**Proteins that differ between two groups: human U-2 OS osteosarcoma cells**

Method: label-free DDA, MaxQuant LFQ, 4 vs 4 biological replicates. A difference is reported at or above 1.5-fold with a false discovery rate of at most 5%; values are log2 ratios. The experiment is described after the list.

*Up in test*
CCDC43 (Coiled-coil domain-containing protein 43): +1.4, 2/2 agree; PVALB (Parvalbumin alpha): +1.0, 4/4 agree; CHAC2 (Glutathione-specific gamma-glutamylcyclotransferase 2): +1.0, 3/3 agree; CNPY2 (Protein canopy homolog 2): +0.7, 4/4 agree; ABHD16A (Phosphatidylserine lipase ABHD16A): +0.7, 3/3 agree; H2AC18/H2AC20 (Histone H2A type 2-A): +0.7, 4/4 agree; EIF4A2 (Eukaryotic initiation factor 4A-II): +0.7, 4/4 agree; USP22 (Ubiquitin carboxyl-terminal hydrolase 22): +0.7, 4/4 agree; SPR (Sepiapterin reductase): +0.7, 4/4 agree; MED20 (Mediator of RNA polymerase II transcription subunit 20): +0.7, 3/3 agree; LIPA (Lysosomal acid lipase/cholesteryl ester hydrolase): +0.6, 4/4 agree; APOBEC3C (DNA dC->dU-editing enzyme APOBEC-3C): +0.6, 2/2 agree; PTMA (Prothymosin alpha): +0.6, 4/4 agree.

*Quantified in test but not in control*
RIDA (2-iminobutanoate/2-iminopropanoate deaminase): 4/4 replicates.

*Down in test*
RAB4A (Ras-related protein Rab-4A): -1.9, 2/2 agree; RBM3 (RNA-binding protein 3): -1.5, 4/4 agree; HSPG2 (Basement membrane-specific heparan sulfate proteoglycan core protein): -1.3, 4/4 agree; CNOT7 (CCR4-NOT transcription complex subunit 7): -1.3, 4/4 agree; OPLAH (5-oxoprolinase): -1.0, 4/4 agree; DDX43 (Probable ATP-dependent RNA helicase DDX43): -1.0, 3/3 agree; USP34 (Ubiquitin carboxyl-terminal hydrolase 34): -0.9, 4/4 agree; SUN2 (SUN domain-containing protein 2): -0.9, 4/4 agree; NAGLU (Alpha-N-acetylglucosaminidase): -0.8, 3/3 agree; FANCD2 (Fanconi anemia group D2 protein): -0.8, 4/4 agree; COX6A1 (Cytochrome c oxidase subunit 6A1, mitochondrial): -0.7, 4/4 agree; SUMO2/SUMO4 (Small ubiquitin-related modifier 2): -0.7, 4/4 agree; ERCC6L (DNA excision repair protein ERCC-6-like): -0.7, 4/4 agree; UQCRH/UQCRHL (Cytochrome b-c1 complex subunit 6, mitochondrial): -0.7, 4/4 agree; ENO3 (Beta-enolase): -0.7, 2/2 agree; FANCI (Fanconi anemia group I protein): -0.7, 4/4 agree; TNS3 (Tensin-3): -0.6, 3/3 agree; ALDH1L1 (Cytosolic 10-formyltetrahydrofolate dehydrogenase): -0.6, 4/4 agree; METAP2 (Methionine aminopeptidase 2): -0.6, 4/4 agree; FN1 (Fibronectin): -0.6, 4/4 agree; LAMA5 (Laminin subunit alpha-5): -0.6, 4/4 agree; WDHD1 (WD repeat and HMG-box DNA-binding protein 1): -0.6, 2/2 agree; MROH1 (Maestro heat-like repeat-containing protein family member 1): -0.6, 4/4 agree.
CD109 (CD109 antigen): -0.6, 4/4 agree; BPNT2 (Golgi-resident adenosine 3',5'-bisphosphate 3'-phosphatase): -0.6, 4/4 agree; UBR5 (E3 ubiquitin-protein ligase UBR5): -0.6, 4/4 agree.

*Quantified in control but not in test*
TRIM56 (E3 ubiquitin-protein ligase TRIM56): 4/4 replicates; PYCR3 (Pyrroline-5-carboxylate reductase 3): 4/4 replicates; UPF3B (Regulator of nonsense transcripts 3B): 4/4 replicates; HEATR5B (HEAT repeat-containing protein 5B): 4/4 replicates; ARMH3 (Armadillo-like helical domain-containing protein 3): 4/4 replicates; NCAPH2 (Condensin-2 complex subunit H2): 4/4 replicates; AFTPH (Aftiphilin): 4/4 replicates; DERL2 (Derlin-2): 4/4 replicates; CNTNAP1 (Contactin-associated protein 1): 4/4 replicates; ECM1 (Extracellular matrix protein 1): 4/4 replicates; RELCH (RAB11-binding protein RELCH): 4/4 replicates; MAX (Protein max): 4/4 replicates; DHX33 (ATP-dependent RNA helicase DHX33): 4/4 replicates; ABT1 (Activator of basal transcription 1): 4/4 replicates; DNMT3A (DNA (cytosine-5)-methyltransferase 3A): 4/4 replicates; AXL (Tyrosine-protein kinase receptor UFO): 4/4 replicates; GRK6 (G protein-coupled receptor kinase 6): 4/4 replicates; DPH6 (Diphthine--ammonia ligase): 4/4 replicates; MLF2 (Myeloid leukemia factor 2): 4/4 replicates; FBN2 (Fibrillin-2): 4/4 replicates; FAM120B (Constitutive coactivator of peroxisome proliferator-activated receptor gamma): 4/4 replicates; DUS3L (tRNA-dihydrouridine(47) synthase [NAD(P)(+)]-like): 4/4 replicates; DOCK6 (Dedicator of cytokinesis protein 6): 4/4 replicates; DPH1 (2-(3-amino-3-carboxypropyl)histidine synthase subunit 1): 4/4 replicates; PCDHB5/PCDHB7/PCDHB8/… (Protocadherin beta-5): 4/4 replicates; EP400 (E1A-binding protein p400): 4/4 replicates.

What differed: 39 °C vs 37 °C in non-silencing control cells. To probe how temperature affects cellular clocks, U-2 OS osteosarcoma cells carrying a non-silencing shRNA were grown for four days at 39 °C or at 37 °C. Whole-cell lysates were then compared by label-free proteomics. A 2 °C rise lies within the physiological range over which circadian period is normally temperature-compensated.

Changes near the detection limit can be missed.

Warming by two degrees alters relatively few proteins, and most changes are modest. The cold-inducible RNA-binding protein RBM3 is lower at 39 °C, the mirror image of its induction by cooling.